ITIH4 – Inter-alpha-trypsin inhibitor heavy chain 4 in Macaca mulatta [A0A1D5QYD0]

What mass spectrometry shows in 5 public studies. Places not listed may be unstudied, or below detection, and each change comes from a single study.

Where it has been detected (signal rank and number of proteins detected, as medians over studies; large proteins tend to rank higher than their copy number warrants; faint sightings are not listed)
- cerebrospinal fluid — rank 92 of 750 (1 study)
- femoral vein — rank 430 of 3300 (1 study)
- aortic arch — rank 680 of 4800 (1 study)
- lung — rank 1100 of 6200 (1 study)
- femoral artery — rank 840 of 3500 (1 study)
- carotid artery — rank 1000 of 4500 (1 study)
- heart — rank 940 of 3300 (1 study)
- ovary — rank 1100 of 4400 (1 study)
- adrenal gland — rank 1600 of 7100 (1 study)
- uterus — rank 1400 of 4800 (1 study)
- thyroid gland — rank 1500 of 5000 (1 study)
- liver — rank 1500 of 4900 (1 study)
- skin of back — rank 1600 of 5300 (1 study)
- pancreas — rank 1700 of 5300 (1 study)
- pituitary gland — rank 2000 of 7200 (1 study)
- seminal plasma — rank 1000 of 1600 (1 study)
- kidney — rank 2000 of 5900 (1 study)
- ileocecum — rank 1900 of 5300 (1 study)
- spleen — rank 2800 of 6400 (1 study)
- cecum — rank 3000 of 6500 (1 study)
- fallopian tube — rank 3200 of 6400 (1 study)
- thymus — rank 4100 of 6800 (1 study)

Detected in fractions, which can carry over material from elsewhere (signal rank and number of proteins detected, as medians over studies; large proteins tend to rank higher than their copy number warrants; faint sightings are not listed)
- amniotic fluid, depleted of abundant proteins — rank 82 of 1300 (1 study)

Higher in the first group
- aqueous humor of rhesus macaques with porcine corneal xenografts | rejection ongoing vs surviving non-rejected graft | 6.9-fold (n=5)
- aqueous humor of rhesus macaques with porcine corneal xenografts | graft rejection vs surviving non-rejected graft | 5.6-fold (n=5)
- lung of female rhesus macaques | elderly (23-27 years) vs juvenile (3 years) | 2.4-fold (n=4)
- supramarginal gyrus of the brain of female rhesus macaques | elderly (23-27 years) vs juvenile (3 years) | 5.8-fold (n=4)